Title: gamma-Glutamylphenylalanine

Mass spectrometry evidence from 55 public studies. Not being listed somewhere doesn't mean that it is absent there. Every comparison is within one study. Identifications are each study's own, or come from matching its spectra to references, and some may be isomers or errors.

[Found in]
blood plasma (Homo sapiens)  12 studies
blood serum (Homo sapiens)  6 studies
blood serum (Mus musculus)  6 studies
blood plasma (Mus musculus)  4 studies
urine (Homo sapiens)  3 studies
lung (Mus musculus)  3 studies
cecal contents (Mus musculus)  3 studies
feces (Homo sapiens)  2 studies
colon contents (Mus musculus)  2 studies
right ventricle (Rattus norvegicus)  2 studies
cultured cells (Synechococcus elongatus)  2 studies
edible part (Allium cepa)  1 study
edible part (Allium sativum)  1 study
MDCK cells (Canis lupus familiaris)  1 study
blood plasma (Canis lupus familiaris)  1 study
feces (Canis lupus familiaris)  1 study
edible part (Glycine max)  1 study
latex (Hevea brasiliensis)  1 study
blood serum (Homo sapiens with Plasmodium falciparum)  1 study
liver (Homo sapiens)  1 study
cerebrospinal fluid (Homo sapiens)  1 study
IMR-90 cells (Homo sapiens)  1 study
hindbrain (Mus musculus)  1 study
cecal contents (Mus musculus with Clostridioides difficile)  1 study
blood (Mus musculus)  1 study
feces (Mus musculus)  1 study
blood plasma (Mus musculus with Plasmodium chabaudi)  1 study
cecum (Mus musculus with Escherichia coli)  1 study
cecum (Mus musculus)  1 study
kidney (Mus musculus)  1 study
liver (Mus musculus)  1 study
heart (Mus musculus)  1 study
colon mucosa (Mus musculus)  1 study
stomach contents (Mus musculus)  1 study
proximal small intestine contents (Mus musculus)  1 study
mid small intestine contents (Mus musculus)  1 study
distal small intestine contents (Mus musculus)  1 study
rumen fluid (Ovis aries)  1 study
fruit (Phoenix dactylifera)  1 study
cultured cells (Porphyromonas gingivalis)  1 study
fruit (Prunus armeniaca)  1 study
hippocampus (Rattus norvegicus)  1 study
blood plasma (Rattus norvegicus)  1 study
feces (microbial community with Homo sapiens)  1 study

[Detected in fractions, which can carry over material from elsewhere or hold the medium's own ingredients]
heart interstitial fluid, interstitial fluid (Mus musculus)  1 study
kidney interstitial fluid, interstitial fluid (Mus musculus)  1 study
liver interstitial fluid, interstitial fluid (Mus musculus)  1 study
lung interstitial fluid, interstitial fluid (Mus musculus)  1 study

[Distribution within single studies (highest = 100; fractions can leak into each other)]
Mus musculus: kidney 100, lung 11, liver 7, heart 2
Mus musculus: kidney interstitial fluid interstitial fluid 100, lung interstitial fluid interstitial fluid 33, liver interstitial fluid interstitial fluid 14, heart interstitial fluid interstitial fluid 5

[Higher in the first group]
serum of children | Plasmodium falciparum malaria vs before infection | 2× (n=99)
serum of male C57BL/6 STAM-model mice at 10 weeks of age | STZ plus high-fat diet (STAM) vs control at 10 weeks of age | 1.8× (n=5)
right ventricular free wall of adult male rats | monocrotaline with vehicle vs control | 1.7× (n=10)

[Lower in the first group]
blood plasma of healthy adults with overweight or obesity | high-dose glucagon infusion 71 h vs before infusion | 1.7× (n=10)
blood plasma of healthy adults with overweight or obesity | high-dose glucagon vs placebo, both at 71 h of infusion | 1.8× (n=10)
canine MDCK kidney cells | Exoc5 knockdown vs control | 2× (n=6)

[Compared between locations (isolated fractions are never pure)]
Mus musculus | kidney vs heart | 37× higher (n=8)
Mus musculus interstitial fluid | kidney vs heart interstitial fluid | 13× higher (n=8)
Mus musculus | liver vs heart | 3.1× higher (n=8)
Mus musculus interstitial fluid | liver vs heart interstitial fluid | 2× higher (n=8)
Mus musculus | lung vs heart | 5.5× higher (n=7)
Mus musculus interstitial fluid | lung vs heart interstitial fluid | 8.4× higher (n=8)